Title: Zymomonas mobilis rpsD, Small ribosomal subunit protein uS4

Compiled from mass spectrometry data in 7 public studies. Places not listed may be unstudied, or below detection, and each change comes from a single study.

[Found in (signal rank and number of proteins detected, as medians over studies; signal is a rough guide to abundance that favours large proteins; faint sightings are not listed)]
• cultured cells [rank 24 of 1500 (7 studies, 22 to 37)]

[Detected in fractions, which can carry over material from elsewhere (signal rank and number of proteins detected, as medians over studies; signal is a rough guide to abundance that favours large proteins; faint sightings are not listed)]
• cultured cells, culture medium [rank 61 of 1200 (1 study)]

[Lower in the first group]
• cell pellets of Zymomonas mobilis ZM4 expressing Caulobacter crescentus glycosyl hydrolase GH3 | cellobiose-adapted growth vs glucose growth | 1.6× (n=3)